== Alcam CD166 antigen, Cricetulus griseus [G3HRF8] ==

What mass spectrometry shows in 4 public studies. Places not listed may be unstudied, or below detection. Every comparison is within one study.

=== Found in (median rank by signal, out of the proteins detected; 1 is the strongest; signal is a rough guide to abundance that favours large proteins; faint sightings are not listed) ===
* CHO-K1GS cells [#290 of 4700 (1 study)]
* CHO-K1 cells [#810 of 3700 (4 studies, 330 to 1700)]

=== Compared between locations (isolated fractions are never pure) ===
* Cricetulus griseus CHO-K1 cells | small extracellular vesicles vs microvesicles, late death phase | quantified only in MV late death (n=2)
* Cricetulus griseus CHO-K1 cells | small extracellular vesicles vs soluble host cell protein, late death phase | quantified only in HCP late death (n=2)